== KTR4 (Probable mannosyltransferase KTR4) in Saccharomyces cerevisiae [P38131] ==

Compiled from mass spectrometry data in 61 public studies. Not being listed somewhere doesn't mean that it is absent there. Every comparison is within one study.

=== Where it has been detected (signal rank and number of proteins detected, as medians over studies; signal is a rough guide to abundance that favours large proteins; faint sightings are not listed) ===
* cultured cells | #1600 of 3500 (55 studies, middle half 1300 to 1800)
* colonies | #1500 of 2500 (1 study)

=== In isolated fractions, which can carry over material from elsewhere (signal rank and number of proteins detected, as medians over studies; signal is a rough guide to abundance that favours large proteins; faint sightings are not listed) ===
* cultured cells, ER membranes, Elo3 immunoisolation | #120 of 2100 (1 study)
* cultured cells, carbonate-washed membranes | #180 of 2900 (1 study)
* cultured cells, crude membranes | #550 of 3500 (1 study)
* cultured cells, vacuolar membrane | #490 of 2600 (1 study)
* cultured cells, ER membranes, Rtn1 immunoisolation | #430 of 1600 (1 study)
* cultured cells, 24,000 g pellet | #660 of 3400 (1 study)
* cultured cells, 12,000 g pellet | #730 of 3600 (1 study)
* cultured cells, nucleus | #860 of 3400 (1 study)

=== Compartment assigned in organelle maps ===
* Golgi apparatus | yeast cells
* golgi apparatus | yeast cells

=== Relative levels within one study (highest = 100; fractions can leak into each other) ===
* fractions of cultured cells: carbonate-washed membranes 100, ER membranes, Rtn1 immunoisolation 90, crude membranes 42, whole 14
* fractions of cultured cells: 100 kDa filter retentate 100, 50 kDa filter retentate 18
* fractions of cultured cells: 12,000 g pellet 100, 24,000 g pellet 90, 6,000 g pellet 43, 78,000 g pellet 30, down to 3,000 g pellet 22

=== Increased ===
* wild-type Saccharomyces cerevisiae cells grown in SCD medium | tunicamycin (4 h) vs untreated | 2.4-fold (n=4)
* wild-type Saccharomyces cerevisiae cells grown in SCD medium | tunicamycin (4 h) vs untreated, in rpn4 deletion cells | 1.6-fold (n=4)
* Saccharomyces cerevisiae chemostat cultures at dilution rate 0.2 per hour | nitrogen limitation (C/N 30) vs carbon limitation | 1.9-fold (n=2)
* Saccharomyces cerevisiae chemostat cultures at dilution rate 0.2 per hour | nitrogen limitation (C/N 50) vs carbon limitation | 2.7-fold (n=2)
* whole-cell homogenate of Saccharomyces cerevisiae (strain SSY122) cells grown in SCD medium | 8 mM DTT (2 h) vs untreated | 2.2-fold (n=3)
* whole-cell homogenate of Saccharomyces cerevisiae (strain SSY122) cells grown in SCD medium | 2 ug/ml tunicamycin (3 h) vs untreated | 2.5-fold (n=3)

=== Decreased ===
* clarified lysate of Saccharomyces cerevisiae BY4742 cells from log-phase culture | desiccated and rehydrated soluble fraction vs total lysate | 1.9-fold (n=3)

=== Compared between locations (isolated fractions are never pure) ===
* Saccharomyces cerevisiae cells expressing Elo3 bait grown in SCD complete medium | Elo3-isolated ER membranes vs whole cell lysate | 17-fold higher (n=3)
* Saccharomyces cerevisiae cells expressing Rtn1 bait grown in SCD complete medium | Rtn1-isolated ER membranes vs whole cell lysate | 18-fold higher (n=3)